**Escherichia coli fsaA, Fructose-6-phosphate aldolase 1 [P78055]**

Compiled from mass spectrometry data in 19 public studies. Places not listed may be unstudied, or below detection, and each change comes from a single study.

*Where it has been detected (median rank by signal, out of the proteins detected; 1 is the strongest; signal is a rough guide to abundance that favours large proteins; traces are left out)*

- biofilm (Proteus mirabilis with Escherichia coli with Enterococcus faecalis) [#1700 of 5700 (1 study)]
- cultured cells [#1300 of 2300 (11 studies, middle half 1000 to 1500)]
- biofilm (Proteus mirabilis with Escherichia coli) [#2200 of 5300 (1 study)]
- biofilm [#1600 of 2500 (1 study)]
- cultured cells (Escherichia coli with Escherichia virus T7) [#1800 of 2700 (1 study)]

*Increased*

- human serum vs RPMI medium, 2 h, in Escherichia coli clinical strain B36 cells: 4.2x (n=6)
- human serum vs RPMI medium, 2 h, in Escherichia coli clinical strain MS14384 cells: 6.1x (n=6)
- human serum vs RPMI medium, 2 h, in Escherichia coli clinical strain MS14387 cells: 7.6x (n=6)
- lon E240K suppressor vs rnpA49 parent, both at 30 C, in Escherichia coli K-12 MG1655 cultures: 1.6x (n=2)
- 5x rnpA49 amplification vs rnpA49 parent, both at 30 C, in Escherichia coli K-12 MG1655 cultures: 1.3x (n=2)
- stationary phase (22 h) vs exponential phase (3 h), in Escherichia coli BLR(DE3) cells grown in Luria Bertani broth: 4.7x (n=5)

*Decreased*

- aerobic vs anaerobic growth, wild type, in uropathogenic Escherichia coli CFT073 cells grown in MOPS glucose minimal medium: 1.9x (n=3)
- aerobic vs anaerobic growth, wild type, in Escherichia coli K-12 MG1655 cells grown in MOPS glucose minimal medium: 1.7x (n=3)
- hfq deletion vs wild type, in Escherichia coli K-12 MG1655 cells grown in Gutnick minimal medium and nitrogen-starved for 24 h: 1.3x (n=3)
- mnmA deletion vs wild type, in Escherichia coli BW25113 cells grown anaerobically in LB with nitrate: 1.8x (n=3)
- Resc4 expression vs natural metC expression, in soluble fraction of E. coli delta metC cells grown in minimal medium to stationary phase: 2.1x (n=3)